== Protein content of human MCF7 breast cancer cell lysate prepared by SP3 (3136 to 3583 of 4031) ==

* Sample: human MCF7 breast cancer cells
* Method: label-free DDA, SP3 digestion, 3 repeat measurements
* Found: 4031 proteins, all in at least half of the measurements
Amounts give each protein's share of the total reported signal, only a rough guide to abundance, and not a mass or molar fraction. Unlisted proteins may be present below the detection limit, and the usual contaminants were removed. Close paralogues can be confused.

SRCAP (Helicase SRCAP): 13 ppm; PGM1 (Phosphoglucomutase-1): 13 ppm; ARIH2 (E3 ubiquitin-protein ligase ARIH2): 13 ppm; GABARAP/GABARAPL1 (Gamma-aminobutyric acid receptor-associated protein): 13 ppm; SULT1A4/SULT1A3 (Sulfotransferase 1A4): 13 ppm; EED (Polycomb protein EED): 13 ppm; YIPF2 (Protein YIPF2): 13 ppm; EFHD1 (EF-hand domain-containing protein D1): 13 ppm; NPM3 (Nucleoplasmin-3): 13 ppm, found in 2 of 3; OGFOD1 (Prolyl 3-hydroxylase OGFOD1): 13 ppm; HDHD2 (Haloacid dehalogenase-like hydrolase domain-containing protein 2): 13 ppm; MAPKAPK2 (MAP kinase-activated protein kinase 2): 13 ppm; DHX40 (Probable ATP-dependent RNA helicase DHX40): 13 ppm; ANAPC4 (Anaphase-promoting complex subunit 4): 13 ppm; TRMT6 (tRNA (adenine(58)-N(1))-methyltransferase non-catalytic subunit TRM6): 13 ppm; CDS2 (Phosphatidate cytidylyltransferase 2): 13 ppm; SLC25A12 (Electrogenic aspartate/glutamate antiporter SLC25A12, mitochondrial): 13 ppm; MRGBP (MRG/MORF4L-binding protein): 13 ppm; PHACTR2 (Phosphatase and actin regulator 2): 13 ppm; VIPAS39 (Spermatogenesis-defective protein 39 homolog): 13 ppm; PRPF38B (Pre-mRNA-splicing factor 38B): 13 ppm; SLC38A1 (Sodium-coupled neutral amino acid symporter 1): 13 ppm, found in 2 of 3; SYF2 (Pre-mRNA-splicing factor SYF2): 13 ppm; DLG3 (Disks large homolog 3): 13 ppm; VMA22 (Vacuolar ATPase assembly protein VMA22): 13 ppm; IFT27 (Intraflagellar transport protein 27 homolog): 13 ppm; RHOG (Rho-related GTP-binding protein RhoG): 13 ppm.
UBR7 (Putative E3 ubiquitin-protein ligase UBR7): 13 ppm; NDUFB7 (NADH dehydrogenase [ubiquinone] 1 beta subcomplex subunit 7): 13 ppm; GADD45GIP1 (Large ribosomal subunit protein mL64): 13 ppm; SLC5A6 (Sodium-dependent multivitamin transporter): 13 ppm; CHMP6 (Charged multivesicular body protein 6): 13 ppm, found in 2 of 3; GNL2 (Nucleolar GTP-binding protein 2): 13 ppm; GRN (Progranulin): 13 ppm; BMS1 (Ribosome biogenesis protein BMS1 homolog): 13 ppm; DPF2 (Zinc finger protein ubi-d4): 13 ppm; SSU72 (RNA polymerase II subunit A C-terminal domain phosphatase SSU72): 13 ppm; PSPH (Phosphoserine phosphatase): 13 ppm; PPP3R1 (Calcineurin subunit B type 1): 13 ppm; RBM26 (RNA-binding protein 26): 13 ppm; NDUFS7 (NADH dehydrogenase [ubiquinone] iron-sulfur protein 7, mitochondrial): 12 ppm; KIF2A (Kinesin-like protein KIF2A): 12 ppm; HELZ2 (3'-5' exoribonuclease HELZ2): 12 ppm; DNAJC10 (DnaJ homolog subfamily C member 10): 12 ppm; FYCO1 (FYVE and coiled-coil domain-containing protein 1): 12 ppm; CNOT7 (CCR4-NOT transcription complex subunit 7): 12 ppm; INTS2 (Integrator complex subunit 2): 12 ppm; SELENOT (Thioredoxin reductase-like selenoprotein T): 12 ppm; TMED8 (Protein TMED8): 12 ppm; CCDC51 (Mitochondrial potassium channel): 12 ppm; LTN1 (E3 ubiquitin-protein ligase listerin): 12 ppm; ZBTB7A (Zinc finger and BTB domain-containing protein 7A): 12 ppm; FAH (Fumarylacetoacetase): 12 ppm; ME2 (NAD-dependent malic enzyme, mitochondrial): 12 ppm.
VWA8 (von Willebrand factor A domain-containing protein 8): 12 ppm; EXD2 (Exonuclease 3'-5' domain-containing protein 2): 12 ppm; WDR4 (tRNA (guanine-N(7)-)-methyltransferase non-catalytic subunit WDR4): 12 ppm; B2M (Beta-2-microglobulin): 12 ppm; SNX8 (Sorting nexin-8): 12 ppm; YIPF6 (Protein YIPF6): 12 ppm; PPP1R9B (Neurabin-2): 12 ppm; GPR107 (Protein GPR107): 12 ppm; ARMC8 (Armadillo repeat-containing protein 8): 12 ppm; UTP14A (U3 small nucleolar RNA-associated protein 14 homolog A): 12 ppm; PTP4A2 (Protein tyrosine phosphatase type IVA 2): 12 ppm; TXNDC9 (Thioredoxin domain-containing protein 9): 12 ppm; NAA35 (N-alpha-acetyltransferase 35, NatC auxiliary subunit): 12 ppm; TFIP11 (Tuftelin-interacting protein 11): 12 ppm; DENND4C (DENN domain-containing protein 4C): 12 ppm; SWAP70 (Switch-associated protein 70): 12 ppm; CDK9 (Cyclin-dependent kinase 9): 12 ppm; FAR1 (Fatty acyl-CoA reductase 1): 12 ppm; COQ6 (Ubiquinone biosynthesis monooxygenase COQ6, mitochondrial): 12 ppm; FBXO21 (F-box only protein 21): 12 ppm; ACTR10 (Actin-related protein 10): 12 ppm; SLFN5 (Schlafen family member 5): 12 ppm; WDR44 (WD repeat-containing protein 44): 12 ppm; NADK2 (NAD kinase 2, mitochondrial): 12 ppm; RGS10 (Regulator of G-protein signaling 10): 12 ppm; TMT1A (Thiol S-methyltransferase TMT1A): 12 ppm; AUP1 (Lipid droplet-regulating VLDL assembly factor AUP1): 12 ppm.
EIF4G3 (Eukaryotic translation initiation factor 4 gamma 3): 12 ppm; CMSS1 (Protein CMSS1): 12 ppm; INIP (SOSS complex subunit C): 12 ppm; MREG (Melanoregulin): 12 ppm; SMC6 (Structural maintenance of chromosomes protein 6): 12 ppm; DNM1 (Dynamin-1): 12 ppm; SNAPIN (SNARE-associated protein Snapin): 12 ppm; PFDN4 (Prefoldin subunit 4): 12 ppm, found in 2 of 3; POLR2G (DNA-directed RNA polymerase II subunit RPB7): 12 ppm; TSC22D2 (TSC22 domain family protein 2): 12 ppm; NDUFAF4 (NADH dehydrogenase [ubiquinone] 1 alpha subcomplex assembly factor 4): 12 ppm; ABI2 (Abl interactor 2): 12 ppm; BET1 (BET1 homolog): 12 ppm; NHSL3 (NHS-like protein 3): 12 ppm; POGLUT3 (Protein O-glucosyltransferase 3): 12 ppm; BABAM1 (BRISC and BRCA1-A complex member 1): 12 ppm; ETHE1 (Persulfide dioxygenase ETHE1, mitochondrial): 12 ppm; C19orf53 (Leydig cell tumor 10 kDa protein homolog): 12 ppm; INTS6 (Integrator complex subunit 6): 12 ppm; TK1 (Thymidine kinase, cytosolic): 12 ppm; GPATCH8 (G patch domain-containing protein 8): 12 ppm, found in 2 of 3; PLXNB2 (Plexin-B2): 12 ppm; MRPL58 (Large ribosomal subunit protein mL62): 12 ppm; PARD3 (Partitioning defective 3 homolog): 12 ppm; TOR3A (Torsin-3A): 12 ppm; CBL (E3 ubiquitin-protein ligase CBL): 12 ppm; HECTD1 (E3 ubiquitin-protein ligase HECTD1): 12 ppm.
EARS2 (Nondiscriminating glutamyl-tRNA synthetase EARS2, mitochondrial): 12 ppm; SUN2 (SUN domain-containing protein 2): 11 ppm; ORC5 (Origin recognition complex subunit 5): 11 ppm; RBM38/RBM24 (RNA-binding protein 38): 11 ppm; ACOT8 (Acyl-coenzyme A thioesterase 8): 11 ppm; KYAT3 (Kynurenine--oxoglutarate transaminase 3): 11 ppm; MROH1 (Maestro heat-like repeat-containing protein family member 1): 11 ppm; EEF2K (Eukaryotic elongation factor 2 kinase): 11 ppm; ERLIN1 (Erlin-1): 11 ppm; AP4B1 (AP-4 complex subunit beta-1): 11 ppm; PPP6R1 (Serine/threonine-protein phosphatase 6 regulatory subunit 1): 11 ppm; POF1B (Protein POF1B): 11 ppm, found in 2 of 3; OSBPL10 (Oxysterol-binding protein-related protein 10): 11 ppm; VKORC1L1 (vitamin-K-epoxide reductase (warfarin-sensitive)): 11 ppm; THYN1 (Thymocyte nuclear protein 1): 11 ppm; OXSM (3-oxoacyl-[acyl-carrier-protein] synthase, mitochondrial): 11 ppm; DICER1 (Endoribonuclease Dicer): 11 ppm; CLU (Clusterin): 11 ppm; EXOC6B (Exocyst complex component 6B): 11 ppm; DHPS (Deoxyhypusine synthase): 11 ppm; ASPH (Aspartyl/asparaginyl beta-hydroxylase): 11 ppm; MFSD10 (Major facilitator superfamily domain-containing protein 10): 11 ppm; CYB561 (Transmembrane ascorbate-dependent reductase CYB561): 11 ppm; STK11IP (Serine/threonine-protein kinase 11-interacting protein): 11 ppm; ARMC9 (LisH domain-containing protein ARMC9): 11 ppm; ATAD1 (Outer mitochondrial transmembrane helix translocase): 11 ppm; HIF1AN (Hypoxia-inducible factor 1-alpha inhibitor): 11 ppm.
MAN1A1 (Mannosyl-oligosaccharide 1,2-alpha-mannosidase IA): 11 ppm; MICU2 (Calcium uptake protein 2, mitochondrial): 11 ppm; DHX37 (Probable ATP-dependent RNA helicase DHX37): 11 ppm; PGM2L1 (Glucose 1,6-bisphosphate synthase): 11 ppm; XPNPEP3 (Xaa-Pro aminopeptidase 3): 11 ppm; SMC5 (Structural maintenance of chromosomes protein 5): 11 ppm; FBXO38 (F-box only protein 38): 11 ppm, found in 2 of 3; UBE2A (Ubiquitin-conjugating enzyme E2 A): 11 ppm, found in 2 of 3; RDH14 (Retinol dehydrogenase 14): 11 ppm; SDCBP (Syntenin-1): 11 ppm; PDK3 ([Pyruvate dehydrogenase (acetyl-transferring)] kinase isozyme 3, mitochondrial): 11 ppm; EXOSC1 (Exosome complex component CSL4): 11 ppm; GCC1 (GRIP and coiled-coil domain-containing protein 1): 11 ppm; DDR1 (Epithelial discoidin domain-containing receptor 1): 11 ppm; UTP3 (Something about silencing protein 10): 11 ppm; INTS9 (Integrator complex subunit 9): 11 ppm; TLE7 (Transducin-like enhancer protein 7): 11 ppm; ARL6IP4 (ADP-ribosylation factor-like protein 6-interacting protein 4): 11 ppm; ARL2 (ADP-ribosylation factor-like protein 2): 11 ppm; RPS6KA4 (Ribosomal protein S6 kinase alpha-4): 11 ppm; MIDEAS (Mitotic deacetylase-associated SANT domain protein): 11 ppm; TAMM41 (Phosphatidate cytidylyltransferase, mitochondrial): 11 ppm; HAX1 (HCLS1-associated protein X-1): 11 ppm; MORF4L2 (Mortality factor 4-like protein 2): 11 ppm; SNX9 (Sorting nexin-9): 11 ppm; NOC4L (Nucleolar complex protein 4 homolog): 11 ppm; CA5B (Carbonic anhydrase 5B, mitochondrial): 11 ppm.
RNF31 (E3 ubiquitin-protein ligase RNF31): 11 ppm; ZRANB2 (Zinc finger Ran-binding domain-containing protein 2): 11 ppm; P4HA2 (Prolyl 4-hydroxylase subunit alpha-2): 11 ppm; PCIF1 (mRNA (2'-O-methyladenosine-N(6)-)-methyltransferase): 11 ppm; BRD3 (Bromodomain-containing protein 3): 11 ppm; MYO5B (Unconventional myosin-Vb): 11 ppm; CYBC1 (Cytochrome b-245 chaperone 1): 11 ppm; POLA2 (DNA polymerase alpha subunit B): 11 ppm; ASCC2 (Activating signal cointegrator 1 complex subunit 2): 11 ppm; INTS10 (Integrator complex subunit 10): 11 ppm; MAPKAPK5 (MAP kinase-activated protein kinase 5): 11 ppm, found in 2 of 3; PPFIBP1 (Liprin-beta-1): 11 ppm; SRSF4 (Serine/arginine-rich splicing factor 4): 11 ppm; FAM114A2 (Protein FAM114A2): 11 ppm; MSRA (Mitochondrial peptide methionine sulfoxide reductase): 11 ppm; PRSS8 (Prostasin): 11 ppm; PPP4R3B (Serine/threonine-protein phosphatase 4 regulatory subunit 3B): 11 ppm; MGAT2 (Alpha-1,6-mannosyl-glycoprotein 2-beta-N-acetylglucosaminyltransferase): 11 ppm; MUC5B (Mucin-5B): 11 ppm; BRD8 (Bromodomain-containing protein 8): 11 ppm; FLOT2 (Flotillin-2): 11 ppm; HIRIP3 (HIRA-interacting protein 3): 11 ppm; BLOC1S1 (Biogenesis of lysosome-related organelles complex 1 subunit 1): 11 ppm; TMX3 (Protein disulfide-isomerase TMX3): 11 ppm; PUM2 (Pumilio homolog 2): 11 ppm; SYAP1 (Synapse-associated protein 1): 11 ppm; FUNDC2 (FUN14 domain-containing protein 2): 10 ppm, found in 2 of 3.
YBX2 (Y-box-binding protein 2): 10 ppm; NUDT15 (Nucleotide triphosphate diphosphatase NUDT15): 10 ppm; SNTB2 (Beta-2-syntrophin): 10 ppm, found in 2 of 3; RNGTT (mRNA-capping enzyme): 10 ppm; RPL26L1 (Ribosomal protein uL24-like): 10 ppm; MRPS30 (Large ribosomal subunit protein mL65): 10 ppm; NFKB2 (Nuclear factor NF-kappa-B p100 subunit): 10 ppm; TEX264 (Testis-expressed protein 264): 10 ppm; GCLM (Glutamate--cysteine ligase regulatory subunit): 10 ppm; NDUFV2 (NADH dehydrogenase [ubiquinone] flavoprotein 2, mitochondrial): 10 ppm; ZC3HC1 (Zinc finger C3HC-type protein 1): 10 ppm; HSPE1-MOB4 (10 kDa heat shock protein, mitochondrial): 10 ppm; PIP4P1 (Type 1 phosphatidylinositol 4,5-bisphosphate 4-phosphatase): 10 ppm; LIMS1 (LIM and senescent cell antigen-like-containing domain protein 1): 10 ppm; NMI (N-myc-interactor): 10 ppm; EML3 (Echinoderm microtubule-associated protein-like 3): 10 ppm; MRPS18A (Large ribosomal subunit protein mL66): 10 ppm; CAPN5 (Calpain-5): 10 ppm; HACL1 (2-hydroxyacyl-CoA lyase 1): 10 ppm; CFAP298 (Cilia- and flagella-associated protein 298): 10 ppm; ACSS2 (Acetyl-coenzyme A synthetase, cytoplasmic): 10 ppm; RNASEH2B (Ribonuclease H2 subunit B): 10 ppm; ZNF787 (Zinc finger protein 787): 10 ppm; GTPBP6 (Putative GTP-binding protein 6): 10 ppm; TPRKB (EKC/KEOPS complex subunit TPRKB): 10 ppm; DDX51 (ATP-dependent RNA helicase DDX51): 10 ppm; SRPK1 (SRSF protein kinase 1): 10 ppm.
SURF6 (Surfeit locus protein 6): 10 ppm; ORC4 (Origin recognition complex subunit 4): 10 ppm; LZTFL1 (Leucine zipper transcription factor-like protein 1): 10 ppm; SNAP29 (Synaptosomal-associated protein 29): 10 ppm; GPATCH4 (G patch domain-containing protein 4): 10 ppm, found in 2 of 3; UNG (Uracil-DNA glycosylase): 10 ppm; MRPL22 (Large ribosomal subunit protein uL22m): 10 ppm, found in 2 of 3; INTS7 (Integrator complex subunit 7): 10 ppm; GALNS (N-acetylgalactosamine-6-sulfatase): 10 ppm; NT5DC3 (5'-nucleotidase domain-containing protein 3): 10 ppm; BCL7C/BCL7B/BCL7A (B-cell CLL/lymphoma 7 protein family member C): 10 ppm; CYP20A1 (Cytochrome P450 20A1): 9.9 ppm; PHKB (Phosphorylase b kinase regulatory subunit beta): 9.9 ppm; CST3 (Cystatin-C): 9.9 ppm, found in 2 of 3; OXR1 (Oxidation resistance protein 1): 9.9 ppm; COX11 (Cytochrome c oxidase assembly protein COX11, mitochondrial): 9.8 ppm; ISCU (Iron-sulfur cluster assembly enzyme ISCU): 9.8 ppm; CMC1 (COX assembly mitochondrial protein homolog): 9.8 ppm; PDE4DIP (Myomegalin): 9.8 ppm; SP3 (Transcription factor Sp3): 9.8 ppm; MED18 (Mediator of RNA polymerase II transcription subunit 18): 9.8 ppm; MPC2 (Mitochondrial pyruvate carrier 2): 9.8 ppm; DOLPP1 (Dolichyldiphosphatase 1): 9.8 ppm; TANC2 (Protein TANC2): 9.7 ppm; SMG1 (Serine/threonine-protein kinase SMG1): 9.7 ppm; SGF29 (SAGA-associated factor 29): 9.7 ppm; WASH3P/WASH2P/WASH6P/… (Putative WAS protein family homolog 3): 9.7 ppm.
QKI (KH domain-containing RNA-binding protein QKI): 9.7 ppm, found in 2 of 3; TUBA4A (Tubulin alpha-4A chain): 9.7 ppm; NMRAL1 (NmrA-like family domain-containing protein 1): 9.6 ppm; PIGU (GPI-anchor transamidase component PIGU): 9.6 ppm; DSCC1 (Sister chromatid cohesion protein DCC1): 9.6 ppm; SPG21 (Maspardin): 9.6 ppm; SIGIRR (Single Ig IL-1-related receptor): 9.6 ppm; MYD88 (Myeloid differentiation primary response protein MyD88): 9.6 ppm; FNTA (Protein farnesyltransferase/geranylgeranyltransferase type-1 subunit alpha): 9.5 ppm; CNOT11 (CCR4-NOT transcription complex subunit 11): 9.5 ppm; COA6 (Cytochrome c oxidase assembly factor 6 homolog): 9.5 ppm; ITCH (E3 ubiquitin-protein ligase Itchy homolog): 9.5 ppm; CRYL1 (Lambda-crystallin homolog): 9.5 ppm; PDE6D (Retinal rod rhodopsin-sensitive cGMP 3',5'-cyclic phosphodiesterase subunit delta): 9.5 ppm; VPS53 (Vacuolar protein sorting-associated protein 53 homolog): 9.5 ppm; NFS1 (Cysteine desulfurase): 9.5 ppm; MAPK9 (Mitogen-activated protein kinase 9): 9.5 ppm; NOTCH2 (Neurogenic locus notch homolog protein 2): 9.5 ppm; RABGGTB (Geranylgeranyl transferase type-2 subunit beta): 9.4 ppm; COX7C (Cytochrome c oxidase subunit 7C, mitochondrial): 9.4 ppm; ATP2C1 (Calcium-transporting ATPase type 2C member 1): 9.4 ppm, found in 2 of 3; TRAFD1 (TRAF-type zinc finger domain-containing protein 1): 9.4 ppm; UBE2Q1 (Ubiquitin-conjugating enzyme E2 Q1): 9.4 ppm; VPS41 (Vacuolar protein sorting-associated protein 41 homolog): 9.4 ppm; RPF2 (Ribosome production factor 2 homolog): 9.3 ppm, found in 2 of 3; DDX20 (Probable ATP-dependent RNA helicase DDX20): 9.3 ppm; ERCC6L (DNA excision repair protein ERCC-6-like): 9.3 ppm.
PRIM1 (DNA primase small subunit): 9.3 ppm; TXLNG (Gamma-taxilin): 9.3 ppm, found in 2 of 3; ABCB6 (ATP-binding cassette sub-family B member 6): 9.3 ppm, found in 2 of 3; MARCHF5 (E3 ubiquitin-protein ligase MARCHF5): 9.2 ppm; MRPL27 (Large ribosomal subunit protein bL27m): 9.2 ppm; PWP2 (Periodic tryptophan protein 2 homolog): 9.2 ppm; F8A1 (40-kDa huntingtin-associated protein): 9.2 ppm; ASF1A (Histone chaperone ASF1A): 9.2 ppm; CAMSAP3 (Calmodulin-regulated spectrin-associated protein 3): 9.2 ppm; NCBP3 (Nuclear cap-binding protein subunit 3): 9.2 ppm; RAI1 (Retinoic acid-induced protein 1): 9.2 ppm; NDRG3 (Protein NDRG3): 9.2 ppm, found in 2 of 3; XPO4 (Exportin-4): 9.2 ppm; MPHOSPH10 (U3 small nucleolar ribonucleoprotein protein MPP10): 9.2 ppm; EEF1AKMT4 (EEF1A lysine methyltransferase 4): 9.2 ppm; AAMDC (Mth938 domain-containing protein): 9.2 ppm; INTS11 (Integrator complex subunit 11): 9.2 ppm; RRAGA/RRAGB (Ras-related GTP-binding protein A): 9.1 ppm; RHBDD2 (Rhomboid domain-containing protein 2): 9.1 ppm; ENOSF1 (Mitochondrial enolase superfamily member 1): 9.1 ppm; UBLCP1 (Ubiquitin-like domain-containing CTD phosphatase 1): 9.1 ppm; UTP20 (Small subunit processome component 20 homolog): 9.1 ppm; IFI35 (Interferon-induced 35 kDa protein): 9.1 ppm; GDAP1 (Ganglioside-induced differentiation-associated protein 1): 9 ppm; CCNT1 (Cyclin-T1): 9 ppm; MRPL3 (Large ribosomal subunit protein uL3m): 9 ppm, found in 2 of 3; GALK2 (N-acetylgalactosamine kinase): 9 ppm.
POLR3C (DNA-directed RNA polymerase III subunit RPC3): 9 ppm; OCRL (Inositol polyphosphate 5-phosphatase OCRL): 9 ppm; SEZ6L2 (Seizure 6-like protein 2): 9 ppm; ARMH3 (Armadillo-like helical domain-containing protein 3): 8.9 ppm; NFYC (Nuclear transcription factor Y subunit gamma): 8.9 ppm; PPP1R12C (Protein phosphatase 1 regulatory subunit 12C): 8.9 ppm; AGL (Glycogen debranching enzyme): 8.9 ppm; NFKBIA (NF-kappa-B inhibitor alpha): 8.9 ppm; SH3BGRL2 (SH3 domain-binding glutamic acid-rich-like protein 2): 8.9 ppm, found in 2 of 3; NUCB1 (Nucleobindin-1): 8.9 ppm; PLOD1 (Procollagen-lysine,2-oxoglutarate 5-dioxygenase 1): 8.8 ppm; NT5DC2 (5'-nucleotidase domain-containing protein 2): 8.8 ppm, found in 2 of 3; TTC39A (Tetratricopeptide repeat protein 39A): 8.8 ppm, found in 2 of 3; DNAH9 (Dynein axonemal heavy chain 9): 8.8 ppm, found in 2 of 3; DENND10/DENND10P1 (DENN domain-containing protein 10): 8.8 ppm; YAP1 (Transcriptional coactivator YAP1): 8.7 ppm; SAMD4B (Protein Smaug homolog 2): 8.7 ppm; TAPBP (Tapasin): 8.7 ppm, found in 2 of 3; MAN2C1 (Alpha-mannosidase 2C1): 8.7 ppm; TAOK1 (Serine/threonine-protein kinase TAO1): 8.7 ppm; WTAP (Pre-mRNA-splicing regulator WTAP): 8.7 ppm; ELMOD2 (ELMO domain-containing protein 2): 8.7 ppm; APOO (MICOS complex subunit MIC26): 8.7 ppm; DDX56 (Probable ATP-dependent RNA helicase DDX56): 8.7 ppm; RPP38 (Ribonuclease P protein subunit p38): 8.6 ppm; VMA12 (Vacuolar ATPase assembly protein VMA12): 8.6 ppm; ZNF148 (Zinc finger protein 148): 8.6 ppm.
MRPL51 (Large ribosomal subunit protein mL51): 8.6 ppm; TMEM230 (Transmembrane protein 230): 8.6 ppm, found in 2 of 3; IMP3 (U3 small nucleolar ribonucleoprotein protein IMP3): 8.6 ppm, found in 2 of 3; RETREG2 (Reticulophagy regulator 2): 8.6 ppm; AP3S1 (AP-3 complex subunit sigma-1): 8.6 ppm, found in 2 of 3; BCAP29 (B-cell receptor-associated protein 29): 8.5 ppm; FOXP1 (Forkhead box protein P1): 8.5 ppm; PHF23 (PHD finger protein 23): 8.5 ppm; LARS2 (Leucine--tRNA ligase, mitochondrial): 8.5 ppm; CCDC85C (Coiled-coil domain-containing protein 85C): 8.5 ppm; SMN1 (Survival motor neuron protein): 8.4 ppm, found in 2 of 3; PRKRIP1 (PRKR-interacting protein 1): 8.4 ppm; ITGA6 (Integrin alpha-6): 8.4 ppm; SDC4 (Syndecan-4): 8.4 ppm; PLXND1 (Plexin-D1): 8.4 ppm; BOLA1 (BolA-like protein 1): 8.4 ppm; CLTA (Clathrin light chain A): 8.3 ppm; CTU2 (Cytoplasmic tRNA 2-thiolation protein 2): 8.3 ppm; NAA20 (N-alpha-acetyltransferase 20): 8.3 ppm; CCDC9 (Coiled-coil domain-containing protein 9): 8.3 ppm; DECR2 (Peroxisomal 2,4-dienoyl-CoA reductase [(3E)-enoyl-CoA-producing]): 8.2 ppm; GPC1 (Glypican-1): 8.2 ppm; PIK3R4 (Phosphoinositide 3-kinase regulatory subunit 4): 8.2 ppm; SENP3 (Sentrin-specific protease 3): 8.2 ppm; RARS2 (Probable arginine--tRNA ligase, mitochondrial): 8.2 ppm, found in 2 of 3; RPP25 (Ribonuclease P protein subunit p25): 8.2 ppm; PSME4 (Proteasome activator complex subunit 4): 8.2 ppm.
MEN1 (Menin): 8.2 ppm; BRD2 (Bromodomain-containing protein 2): 8.2 ppm; DIAPH2 (Protein diaphanous homolog 2): 8.2 ppm; DNAJC17 (DnaJ homolog subfamily C member 17): 8.2 ppm; SETD1A (Histone-lysine N-methyltransferase SETD1A): 8.1 ppm; PPOX (Protoporphyrinogen oxidase): 8.1 ppm; S100P (Protein S100-P): 8.1 ppm, found in 2 of 3; TMEM245 (Transmembrane protein 245): 8.1 ppm; PRMT3 (Protein arginine N-methyltransferase 3): 8.1 ppm; MLF2 (Myeloid leukemia factor 2): 8.1 ppm; MRPS16 (Small ribosomal subunit protein bS16m): 8.1 ppm, found in 2 of 3; RAMACL/RAMAC (RNA guanine-N7 methyltransferase-activating subunit-like protein): 8.1 ppm; PARL (Presenilin-associated rhomboid-like protein, mitochondrial): 8 ppm; ZDHHC3 (Palmitoyltransferase ZDHHC3): 8 ppm; ALG5 (Dolichyl-phosphate beta-glucosyltransferase): 8 ppm; PPP1R21 (Protein phosphatase 1 regulatory subunit 21): 8 ppm; SLC39A7 (Zinc transporter SLC39A7): 7.9 ppm; RNF25 (E3 ubiquitin-protein ligase RNF25): 7.9 ppm; AGMAT (Guanidino acid hydrolase, mitochondrial): 7.9 ppm, found in 2 of 3; DAXX (Death domain-associated protein 6): 7.9 ppm, found in 2 of 3; PPHLN1 (Periphilin-1): 7.9 ppm, found in 2 of 3; CWC22 (Pre-mRNA-splicing factor CWC22 homolog): 7.9 ppm; SLC67A1 (Solute carrier family 67 member A1): 7.9 ppm; DNAJB12 (DnaJ homolog subfamily B member 12): 7.9 ppm; EXOSC8 (Exosome complex component RRP43): 7.9 ppm; ASAP1 (Arf-GAP with SH3 domain, ANK repeat and PH domain-containing protein 1): 7.9 ppm; PHF6 (PHD finger protein 6): 7.8 ppm.
FBXO7 (F-box only protein 7): 7.8 ppm; BCAS3 (BCAS3 microtubule associated cell migration factor): 7.8 ppm; C17orf75 (Protein Njmu-R1): 7.8 ppm; ATP6V0D2 (V-type proton ATPase subunit d 2): 7.8 ppm, found in 2 of 3; ATP8B1 (Phospholipid-transporting ATPase IC): 7.8 ppm; GMIP (GEM-interacting protein): 7.7 ppm; YJU2 (Splicing factor YJU2): 7.7 ppm; TEX2 (Testis-expressed protein 2): 7.7 ppm; NDUFS8 (NADH dehydrogenase [ubiquinone] iron-sulfur protein 8, mitochondrial): 7.6 ppm; TXNIP (Thioredoxin-interacting protein): 7.6 ppm; DENND2D (DENN domain-containing protein 2D): 7.6 ppm; NBN (Nibrin): 7.6 ppm; MSTO1 (Protein misato homolog 1): 7.6 ppm; PDPK1/PDPK2P (3-phosphoinositide-dependent protein kinase 1): 7.6 ppm; SFT2D3 (Vesicle transport protein SFT2C): 7.6 ppm; PBK (Lymphokine-activated killer T-cell-originated protein kinase): 7.6 ppm; CAPN7 (Calpain-7): 7.6 ppm; LSM1 (U6 snRNA-associated Sm-like protein LSm1): 7.6 ppm; PSMG3 (Proteasome assembly chaperone 3): 7.6 ppm; PTRH1 (Peptidyl-tRNA hydrolase): 7.5 ppm, found in 2 of 3; UCK2 (Uridine-cytidine kinase 2): 7.5 ppm; SRC (Proto-oncogene tyrosine-protein kinase Src): 7.5 ppm; IMPA1 (Inositol monophosphatase 1): 7.5 ppm, found in 2 of 3; MLST8 (Target of rapamycin complex subunit LST8): 7.5 ppm; IMPACT (Protein IMPACT): 7.5 ppm; TMEM41B (Transmembrane protein 41B): 7.5 ppm; NDUFB11 (NADH dehydrogenase [ubiquinone] 1 beta subcomplex subunit 11, mitochondrial): 7.5 ppm.
MRPL23 (Large ribosomal subunit protein uL23m): 7.5 ppm; GGA1 (ADP-ribosylation factor-binding protein GGA1): 7.4 ppm, found in 2 of 3; ULK3 (Serine/threonine-protein kinase ULK3): 7.4 ppm, found in 2 of 3; BRIP1 (Fanconi anemia group J protein): 7.4 ppm; MFN1 (Mitofusin-1): 7.4 ppm; TPMT (Thiopurine S-methyltransferase): 7.4 ppm, found in 2 of 3; TRMT5 (tRNA (guanine(37)-N(1))-methyltransferase): 7.4 ppm; PI4K2A (Phosphatidylinositol 4-kinase type 2-alpha): 7.4 ppm; LZIC (Protein LZIC): 7.4 ppm, found in 2 of 3; TMEM164 (Transmembrane protein 164): 7.3 ppm; FRYL (Protein furry homolog-like): 7.3 ppm; PEA15 (Astrocytic phosphoprotein PEA-15): 7.3 ppm; IRF9 (Interferon regulatory factor 9): 7.3 ppm; AKAP17A (A-kinase anchor protein 17A): 7.3 ppm; PIK3CB (Phosphatidylinositol 4,5-bisphosphate 3-kinase catalytic subunit beta isoform): 7.3 ppm; TOR1B (Torsin-1B): 7.3 ppm, found in 2 of 3; MED4 (Mediator of RNA polymerase II transcription subunit 4): 7.3 ppm; NOB1 (RNA-binding protein NOB1): 7.2 ppm; ZFYVE21 (Zinc finger FYVE domain-containing protein 21): 7.2 ppm; GABARAPL2 (Gamma-aminobutyric acid receptor-associated protein-like 2): 7.2 ppm; POLR3B (DNA-directed RNA polymerase III subunit RPC2): 7.2 ppm; ISYNA1 (Inositol-3-phosphate synthase 1): 7.2 ppm; MFF (Mitochondrial fission factor): 7.2 ppm; FKBP11 (Peptidyl-prolyl cis-trans isomerase FKBP11): 7.2 ppm, found in 2 of 3; DHRS1 (Dehydrogenase/reductase SDR family member 1): 7.2 ppm; PHKA1 (Phosphorylase b kinase regulatory subunit alpha, skeletal muscle isoform): 7.2 ppm; MTMR1 (Phosphatidylinositol-3-phosphate phosphatase MTMR1): 7.2 ppm, found in 2 of 3.
TBC1D2 (TBC1 domain family member 2A): 7.2 ppm; SOS1 (Son of sevenless homolog 1): 7.2 ppm; CCND1 (G1/S-specific cyclin-D1): 7.2 ppm, found in 2 of 3; CFL2 (Cofilin-2): 7.1 ppm, found in 2 of 3; PHKG2 (Phosphorylase b kinase gamma catalytic chain, liver/testis isoform): 7.1 ppm; MED25 (Mediator of RNA polymerase II transcription subunit 25): 7.1 ppm; BLOC1S6 (Biogenesis of lysosome-related organelles complex 1 subunit 6): 7.1 ppm; TRAPPC5 (Trafficking protein particle complex subunit 5): 7.1 ppm; SCAF11 (Protein SCAF11): 7.1 ppm; MED27 (Mediator of RNA polymerase II transcription subunit 27): 7.1 ppm; HELZ (Probable helicase with zinc finger domain): 7.1 ppm, found in 2 of 3; SFSWAP (Splicing factor, suppressor of white-apricot homolog): 7.1 ppm; GPN1 (GPN-loop GTPase 1): 7.1 ppm; APOOL (MICOS complex subunit MIC27): 7 ppm; FOXO3/FOXO3B (Forkhead box protein O3): 7 ppm; BOD1L1 (Biorientation of chromosomes in cell division protein 1-like 1): 7 ppm.